# Acap2 – Arf-GAP with coiled-coil, ANK repeat and PH domain-containing protein 2, Mus musculus

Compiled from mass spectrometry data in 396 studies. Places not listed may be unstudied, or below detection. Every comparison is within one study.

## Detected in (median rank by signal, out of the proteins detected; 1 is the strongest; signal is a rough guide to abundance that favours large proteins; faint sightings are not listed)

liver endothelial cells	#570 of 4100 (1 study)
liver sinusoidal endothelial cells	#930 of 6500 (1 study)
muscle	#760 of 3500 (1 study)
skin fibroblasts	#950 of 5400 (1 study)
bone marrow neutrophils	#860 of 4000 (3 studies, 790 to 1600)
bone marrow inflammatory monocytes	#1200 of 6700 (1 study)
cardiac outflow tract	#1100 of 6200 (1 study)
cortical astrocytes	#1200 of 6500 (1 study)
B16-F10 cells	#1200 of 7400 (1 study)
glomeruli	#1500 of 9700 (1 study)
N9 microglia	#1300 of 6300 (1 study)
lung neutrophils	#1000 of 4000 (2 studies, 1000 to 1100)
glomerular endothelial cells	#1100 of 4000 (1 study)
prefrontal cortex	#1300 of 5600 (4 studies, 1300 to 1900)
paw skin	#1500 of 6900 (2 studies, 1500 to 1600)
peritoneal exudate cells	#1300 of 4700 (1 study)
osteoclasts	#1100 of 3400 (1 study)
colon epithelial cells	#1600 of 7300 (2 studies)
forebrain	#1700 of 7600 (1 study)
thalamus	#1900 of 8800 (1 study)
podocytes	#1700 of 7400 (1 study)
kidney glomerulus	#1900 of 8800 (1 study)
B cells	#1600 of 6000 (3 studies, 1500 to 2200)
ML-1 cells	#1800 of 7000 (1 study)
peritoneal macrophages	#1800 of 6800 (1 study)
MIN6 cells	#2000 of 8300 (1 study)
IMG microglial cells	#2000 of 7700 (2 studies, 1800 to 2100)
blood myeloid cells	#1700 of 6000 (1 study)
peritoneal mast cells	#1600 of 4700 (1 study)
spinal cord macrophages	#2100 of 8400 (1 study)
MH22a cells	#1900 of 6300 (1 study)
LLC cells	#1800 of 5500 (1 study)
saliva	#1300 of 2700 (1 study)
lung	#1800 of 5800 (17 studies, middle half 1700 to 2000)
CLU177 cells	#1600 of 4100 (1 study)
thoracic aorta	#2200 of 7900 (1 study)
diaphragm	#1900 of 6100 (1 study)
bEnd.3 cells	#1800 of 5300 (2 studies, 1700 to 1900)
fibroblasts	#2200 of 7900 (1 study)
synovial fluid cells	#1400 of 3100 (1 study)
preosteoclasts	#1900 of 5600 (1 study)
lymph node T cells	#2100 of 7000 (1 study)
microglia	#2000 of 6100 (8 studies, middle half 2000 to 2300)
Th17 cells	#2000 of 6000 (1 study)
Hoxb8-derived macrophages	#1700 of 4300 (1 study)
NSC-34 cells	#2100 of 6300 (1 study)
embryo head	#2300 of 7400 (1 study)
cerebral cortex	#2100 of 6500 (10 studies, middle half 1900 to 2800)
olfactory bulb	#1900 of 5200 (2 studies, 1400 to 2500)
bone marrow-derived macrophages	#2100 of 6200 (8 studies, middle half 1200 to 2400)
NIH-3T3 cells	#2000 of 5300 (6 studies, 720 to 3400)
spleen	#2200 of 6600 (11 studies, middle half 2000 to 2800)
striatum	#2000 of 5700 (7 studies, 1100 to 2600)
frontal cortex	#2000 of 5400 (2 studies, 1200 to 2800)
tenocytes	#2100 of 6200 (1 study)
spleen B cells	#2100 of 5900 (2 studies, 2000 to 2300)
alveolar macrophages	#1800 of 4000 (1 study)
activated CD4+ T cells	#1900 of 4600 (2 studies, 1200 to 2700)
bone marrow monocytes	#1800 of 4100 (1 study)
bone marrow	#2500 of 7600 (2 studies, 2300 to 2600)
cultured microglia	#2400 of 7000 (1 study)
splenic red pulp macrophages	#2300 of 6400 (1 study)
nucleus accumbens	#2100 of 5400 (1 study)
corpus callosum	#2100 of 5100 (2 studies, 1700 to 2500)
hippocampus	#2000 of 4500 (34 studies, middle half 1600 to 2400)
MutuDC cells	#2300 of 6400 (1 study)
macrophages	#2200 of 5500 (2 studies, 1700 to 2700)
brain	#2200 of 5700 (34 studies, middle half 1800 to 2600)
3T3-L1 adipocytes	#1600 of 3000 (1 study)
leukemia stem cells	#2300 of 6100 (2 studies, 2000 to 2700)
naive CD8+ T cells	#2100 of 4700 (2 studies, 1800 to 2400)
lung tumor	#2300 of 5500 (1 study)
cortex	#2300 of 5400 (2 studies, 2100 to 2400)
blood progenitor cells	#2800 of 8300 (1 study)
cortical neurons	#2700 of 7700 (2 studies, 2400 to 3100)
forebrain excitatory neurons	#2100 of 4700 (1 study)
pericytes	#2200 of 5000 (1 study)
naive CD4+ T cells	#2000 of 4200 (2 studies, 1700 to 2400)
reticulocytes	#1600 of 2500 (1 study)
Th2 cells	#2700 of 7200 (2 studies, 2300 to 3100)
immortalized bone marrow-derived macrophages	#2300 of 5100 (3 studies, 2200 to 3200)
muscle stem cells	#2500 of 5900 (2 studies, 2000 to 2900)
spinal cord stem cell cultures	#2300 of 4900 (1 study)
RAW264.7 cells	#2400 of 5300 (3 studies, 1400 to 2500)
lung fibroblasts	#2700 of 7100 (1 study)
stomach	#2800 of 7700 (3 studies, 2700 to 3700)
back skin	#2000 of 3600 (1 study)
midbrain	#2300 of 5100 (1 study)
hippocampal neurons	#2800 of 7300 (2 studies, 2700 to 2900)
forepaw	#1900 of 3500 (1 study)
distal colon	#2500 of 6000 (1 study)
retina	#2800 of 7500 (2 studies, 2400 to 3300)
primary neurons	#3200 of 9200 (1 study)
activated B cells	#3000 of 7800 (2 studies, 2700 to 3200)
B16 cells	#2600 of 5600 (1 study)
RAW264.7 cells (Mus musculus with Streptococcus suis)	#1800 of 2800 (1 study)
colon	#3000 of 7500 (5 studies, 1800 to 5400)
colon epithelium (Mus musculus with Citrobacter rodentium)	#2700 of 6300 (1 study)
cerebrospinal fluid	#1800 of 2800 (1 study)
NCU10K cells	#2100 of 3600 (1 study)
C2C12 cells	#3000 of 7200 (1 study)
intestine	#3100 of 7600 (3 studies, 2200 to 4600)
epididymal white adipose tissue	#2600 of 5500 (4 studies, 1900 to 3000)
aorta	#2400 of 4600 (2 studies)
dentate gyrus	#2500 of 4700 (1 study)
Hoxb8-derived neutrophils	#2200 of 3900 (1 study)
CD4+ T cells	#3000 of 7100 (7 studies, 2200 to 3600)
gastric epithelial cells	#2400 of 4400 (1 study)
visceral adipose tissue	#3400 of 8700 (1 study)
marginal zone B cells	#2500 of 4900 (1 study)
splenic marginal zone B cells	#2500 of 4900 (1 study)
cerebellum	#3000 of 6700 (4 studies, 1500 to 4000)
subcutaneous white adipose tissue	#2900 of 6100 (3 studies, 2800 to 3800)
mast cells	#3000 of 6600 (1 study)
calvarial osteoblasts	#2600 of 4800 (1 study)
hypothalamus	#3000 of 6600 (2 studies, 2300 to 3700)
jejunum	#3300 of 7600 (2 studies, 3000 to 3600)
calvaria	#2500 of 4600 (1 study)
ileum	#2900 of 6100 (1 study)
subcutaneous adipose tissue	#3500 of 8700 (1 study)
BV-2 cells	#3000 of 6200 (3 studies, 2700 to 3400)
small intestine	#2900 of 6000 (2 studies, 2700 to 3200)
gonadal white adipocytes	#3300 of 7600 (1 study)
proximal colon	#2900 of 5900 (1 study)
brain endothelial cells	#3000 of 6400 (2 studies, 2100 to 4000)
brown adipose tissue	#3000 of 6100 (3 studies, 2300 to 3900)
heart	#2700 of 4800 (8 studies, middle half 2500 to 3000)
cancer-associated fibroblasts	#2900 of 5500 (1 study)
Ba/F3 cells	#2900 of 5700 (1 study)
thymus	#3400 of 7800 (3 studies, 2400 to 3500)
GT1-7 cells	#2400 of 3700 (1 study)
lung adenocarcinoma cells	#2900 of 5500 (1 study)
inhibitory forebrain neurons	#2400 of 3800 (1 study)
mesangial cells	#2300 of 3500 (1 study)
embryonic fibroblasts	#3200 of 6600 (16 studies, middle half 2500 to 3700)
CD8+ T cells	#3300 of 6900 (8 studies, middle half 3100 to 3500)
cytotoxic T cells	#3200 of 6600 (5 studies, 3100 to 3900)
sciatic nerve	#3300 of 6700 (4 studies, 1800 to 3600)
glomerulus	#2900 of 5100 (4 studies, 2400 to 3300)
liver-recruited macrophages	#2700 of 4600 (1 study)
bone marrow pro/pre-B cells	#2600 of 4200 (1 study)
AML cells	#3100 of 5600 (1 study)
kidney	#3200 of 5900 (12 studies, middle half 2500 to 3600)
astrocytes	#3400 of 6800 (2 studies, 3200 to 3700)
cortical GFP-negative cells	#2800 of 4700 (1 study)
blood basophils	#2500 of 3700 (1 study)
intestinal epithelial cells	#3600 of 7300 (1 study)
liver	#3400 of 6400 (28 studies, middle half 2700 to 4100)
hematopoietic progenitor cells	#3400 of 6600 (1 study)
embryonic stem cells	#3200 of 5700 (11 studies, middle half 2500 to 3500)
mIMCD3 cells	#3200 of 5400 (1 study)
large intestine	#3700 of 7300 (1 study)
pancreas	#3700 of 7400 (2 studies, 3700 to 3800)
heart left ventricle	#3100 of 5100 (2 studies, 3000 to 3100)
T cells	#3600 of 6800 (2 studies, 3300 to 3900)
pancreatic islets	#3700 of 7200 (4 studies, 3000 to 4000)
γδT17 cells	#3400 of 6100 (1 study)
mini-oocytes	#3500 of 6000 (1 study)
skeletal muscle	#3500 of 6100 (2 studies, 1900 to 5100)
activated splenocytes	#3200 of 5000 (1 study)
cultured hippocampal neurons	#3000 of 4400 (1 study)
ovary	#3800 of 6900 (2 studies, 2200 to 5400)
primary myoblasts	#3600 of 6000 (1 study)
gonadal adipose tissue	#3700 of 6400 (1 study)
right atrium	#3400 of 5500 (2 studies, 3300 to 3600)
pancreatic cancer organoids	#3400 of 5100 (1 study)
spermatogonia	#4100 of 7300 (1 study)
gastruloids	#3400 of 5000 (1 study)
immortalized macrophages	#3400 of 4900 (1 study)
pelvis	#3800 of 6100 (1 study)
spinal cord neural stem cells	#3500 of 5400 (1 study)
iKras PDAC cells	#3500 of 5100 (1 study)
Neuro-2a cells	#4100 of 7200 (2 studies, 3900 to 4400)
Hepa 1-6 cells	#3900 of 6100 (2 studies, 3100 to 4600)
forearm bone	#4000 of 6400 (1 study)
left atrium	#3600 of 5300 (2 studies, 3500 to 3700)
MEF cells	#3600 of 5100 (1 study)
head	#3800 of 5800 (1 study)
E0771 cells	#4000 of 6000 (1 study)
BMA3.1A7 cells	#3800 of 5500 (1 study)
testis	#5100 of 9600 (2 studies, 5000 to 5100)
dorsal root ganglion	#4700 of 7900 (3 studies, 1900 to 4900)
adipose tissue	#4400 of 6500 (1 study)
pluripotent stem cells	#4600 of 7000 (1 study)
kidney tubules	#4600 of 6600 (1 study)
somites	#5000 of 7500 (1 study)
posterior presomitic mesoderm	#5100 of 7400 (1 study)
anterior presomitic mesoderm	#5200 of 7500 (1 study)
hepatoma cells	#5900 of 8600 (1 study)

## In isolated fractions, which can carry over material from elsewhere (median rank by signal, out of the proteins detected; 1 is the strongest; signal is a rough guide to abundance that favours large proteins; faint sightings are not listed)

bone marrow neutrophils, neutrophil extracellular traps	#1100 of 4600 (1 study)
hippocampus, synaptosomes	#1200 of 4800 (1 study)
cerebral cortex, synaptosomes	#1300 of 4800 (1 study)
cerebral cortex, synaptoneurosomes	#1800 of 8600 (1 study)
lung, nuclear extract	#1800 of 7400 (1 study)
hippocampus, cytosol	#2000 of 7800 (1 study)
bone marrow, cytoplasm	#2200 of 7300 (1 study)
brain microvessels, microvascular fragments	#2500 of 9100 (1 study)

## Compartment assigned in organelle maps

cytoplasm (UniProt gives endosome membrane and cell membrane)	liver

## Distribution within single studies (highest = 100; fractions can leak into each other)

glomerular endothelial cells 100, mesangial cells 21, podocytes 12
lung 100, spleen 71, bone marrow 70, small intestine 66, down to liver 23
paw skin 100, dorsal spinal cord 47, sciatic nerve 40, dorsal root ganglion 18
fractions of neural stem cells: cytosol 100, whole 71, nucleus 23
hippocampus 100, frontal cortex 91, septum 90, striatum 79, down to cerebellum 38

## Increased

brain of C57BL/6J mice | 4 weeks vs 1 week of age | 1.9x (n=9)
mouse embryonic fibroblasts and early iPSC colonies during reprogramming with Yamanaka factors | day 3 vs day 0 of reprogramming, CYLD-deficient | 1.6x (n=3)
neutrophils differentiated from mouse Hoxb8 cells for 4 days vs mouse Hoxb8 cell-derived progenitors, before differentiation | day 4 neutrophils vs day 0 progenitors, control cells | 2.5x (n=3)
liver of mice | advanced NASH (fibrotic) vs normal | 1.6x (n=8)
mouse MH22a hepatoma cells | tirapazamine-resistant subline (kept in 5 µM tirapazamine) vs parental line | 1.7x (n=3)
mouse NIH/3T3 fibroblasts | cycloheximide vs control | 1.8x (n=4)
sorted blood reticulocytes of mice | Maea conditional knockout (Vav1-Cre) vs wild type | 1.7x (n=2)
right ventricle of adult mice | chronic hypoxia vs standard chow diet (normoxia) | 1.7x (n=4)
right ventricle of adult mice | chronic hypoxia added to high-fat diet and L-NAME vs high-fat diet and L-NAME alone | 2.7x (n=5)
sorted male germ cells from mouse testis | early pachytene vs zygotene spermatocytes | 2.7x (n=3)
spleen of C57BL/6J mice | 4 weeks vs 1 week of age | 1.6x (n=10)

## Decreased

primary B cells from mouse lymph nodes | activated vs naive | 2.6x (n=3)
B cells purified from lymph nodes of adult C57BL/6 mice | anti-CD40 + IL-4 (40 h) vs naive | 1.6x (n=3)
B cells purified from lymph nodes of adult C57BL/6 mice | anti-IgM + anti-CD40 (40 h) vs naive | 1.7x (n=3)
B cells purified from lymph nodes of adult C57BL/6 mice | anti-IgM + anti-CD40 + IL-4 (40 h) vs naive | 1.9x (n=3)
B cells purified from lymph nodes of adult C57BL/6 mice | anti-IgM + IL-4 (40 h) vs naive | 1.6x (n=3)
primary CD4+ T cells from mice transduced with an empty vector | CD3/CD28 activation for 48 h vs non-stimulated, empty vector | 1.9x (n=4)
CD8+ T cells from wild-type mice | CD3/CD28 stimulation for 48 h vs not stimulated, Foxk1 knockout | 1.7x (n=4)
EpCAM+ colonic epithelial cells sorted from distal colon of C57BL/6 mice | wild-type C. rodentium-attached cells (6 dpi) vs uninfected | 3x (n=3)
EpCAM+ colonic epithelial cells sorted from distal colon of C57BL/6 mice | CRM12 C. rodentium-attached cells (6 dpi) vs uninfected | 2.9x (n=3)
mouse embryonic fibroblasts and early iPSC colonies during reprogramming with Yamanaka factors | CYLD-deficient vs wild-type, day 4 of reprogramming | 1.7x (n=3)
mouse embryonic stem cells (E14TG2a) differentiated towards epiblast-like cells | 48 h of epiblast-like cell induction vs untreated | 1.7x (n=4)
mouse E14Tg2a embryonic stem cells | epiblast-like stem cells (72 h) vs 2iL ground state | 1.6x (n=3)
immortalised bone marrow-derived macrophages (iBMDM) from mice, control sgRNA | LPS (12 h) vs untreated | 1.6x (n=4)
immortalized mouse macrophages with CRISPR MARCKS knockout | LPS (6 h) vs untreated, in MARCKS knockout cells | 2x (n=3)
immortalized mouse macrophages with CRISPR MARCKS knockout | LPS (24 h) vs untreated, in MARCKS knockout cells | 2.3x (n=3)
inguinal white adipose tissue of adult male C57BL/6J mice | high-fat diet-induced obesity vs chow-fed control | 1.6x (n=5)
intestinal epithelial cells isolated from the colon of mice | wild-type Citrobacter rodentium infection vs uninfected | 1.9x (n=2)
liver of C57BL/6J mice | 4 weeks vs 1 week of age | 1.6x (n=10)
CD11b-positive microglia isolated from cerebrum of mice | APP NL-G-F knock-in vs wild type, 12 months old | 1.5x (n=3)
mouse NIH-3T3 fibroblasts | valinomycin vs vehicle | 1.8x (n=3)

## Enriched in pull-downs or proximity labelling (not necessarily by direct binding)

ChIP pull-downs of crosslinked chromatin from mouse R1E embryonic stem cells | TRF2 ChIP vs IgG ChIP | 300x (n=4)
immunoprecipitates from mouse hippocampus extract | anti-α5 IP vs anti-Gria2/3 control IP | 33x (n=4)
immunoprecipitates from mouse olfactory bulb extract | anti-α5 IP vs anti-Gria2/3 control IP | 20x (n=4)

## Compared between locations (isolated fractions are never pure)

extracellular vesicles from mouse 4T1 breast cancer cells | MoVes vs large EVs | 2.1x lower (n=3)
Mus musculus | isolated brain endothelial cells vs full brain tissue | 1.6x lower (n=4)
Mus musculus | cerebellum vs frontal cortex | 2.4x lower (n=8)
Mus musculus | GFP-positive interneurons vs GFP-negative cells, both from sham mice | 1.7x higher (n=6)
Mus musculus | dorsal spinal cord vs dorsal root ganglia | 2.6x higher (n=6)
Mus musculus | kidney vs brain | 1.4x lower (n=2)
Mus musculus | kidney vs brain | 1.7x lower (n=2)
Mus musculus nuclear extract | kidney vs liver, ZT10 | 1.6x higher (n=3)
Mus musculus | liver vs brain | 1.4x lower (n=2)
Mus musculus nuclear extract | lung vs liver, ZT7 | 4.3x higher (n=3)
Mus musculus nuclear extract | lung vs liver, ZT10 | 3.5x higher (n=3)
Mus musculus | mesangial cells vs endothelial cells | 4.8x lower (n=5)
mouse neural stem cells | nucleus vs whole cell input | 3.2x lower (n=4)
mouse neural stem cells | nucleus vs cytosol | 4.5x lower (n=4)
Mus musculus | pDC vs cDC1 | 1.9x higher (n=4)
Mus musculus | podocytes vs endothelial cells | 8.5x lower (n=5)

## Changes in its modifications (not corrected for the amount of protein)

S378 phosphorylation (Q6ZQK5): hippocampus of adult male C57BL/6N mice | pilocarpine-induced status epilepticus vs mock treatment, both 4 h after, diazepam given to both | 1.4x lower (n=4)
S379 phosphorylation (Q6ZQK5): mouse Ba/F3 pro-B cells expressing JAK2 | JAK2 V617F vs wild-type JAK2, both untreated | 2.2x lower (n=4)
S379 phosphorylation (Q6ZQK5): mouse Ba/F3 pro-B cells expressing JAK2 | EPO vs untreated, wild-type JAK2 | 2.3x lower (n=4)
S379 phosphorylation (Q6ZQK5): hippocampus of adult male C57BL/6N mice | pilocarpine-induced status epilepticus vs mock treatment, both 4 h after, diazepam given to both | 1.3x lower (n=4)
S381 phosphorylation (Q6ZQK5): mouse Ba/F3 pro-B cells expressing JAK2 V617F | Ybx1 shRNA knockdown vs non-targeting shRNA | 2.2x higher (n=4)
S384 phosphorylation (Q6ZQK5): mouse 3T3-L1 adipocytes differentiated in culture | dexamethasone vs untreated, both insulin-stimulated | 2x lower (n=4)
S384 phosphorylation (Q6ZQK5): mouse 3T3-L1 adipocytes differentiated in culture | dexamethasone vs untreated, both unstimulated | 2.4x lower (n=4)
S384 phosphorylation (Q6ZQK5): mouse Ba/F3 pro-B cells expressing JAK2 V617F | Ybx1 shRNA knockdown vs non-targeting shRNA | 1.6x higher (n=4)
S384 phosphorylation (Q6ZQK5): quiescent primary lung fibroblasts from mice, grown to confluence in culture | 450 mOsm/l medium vs 350 mOsm/l control, both at 37 °C | 1.6x higher (n=2)
S387 phosphorylation (Q6ZQK5): mouse 3T3-L1 adipocytes differentiated in culture | chronic insulin vs untreated, both insulin-stimulated | 2.1x lower (n=4)
S387 phosphorylation (Q6ZQK5): mouse Ba/F3 cells expressing FLT3-ITD with the insertion in the juxtamembrane domain | quizartinib (24 h) vs untreated | 2.2x higher (n=4)
S387 phosphorylation (Q6ZQK5): quiescent primary lung fibroblasts from mice, grown to confluence in culture | 450 mOsm/l medium vs 350 mOsm/l control, both at 37 °C | 1.5x higher (n=2)
S521 phosphorylation (Q6ZQK5): quiescent primary lung fibroblasts from mice, grown to confluence in culture | 32 °C vs 37 °C, both in 350 mOsm/l medium | 1.5x lower (n=2)
T244 phosphorylation (Q6ZQK5): cultured hippocampal neurons from mouse embryos (DIV21) | high KCl (56 mM, 5 min) vs low KCl (5.6 mM, 5 min) | 1.4x higher (n=4)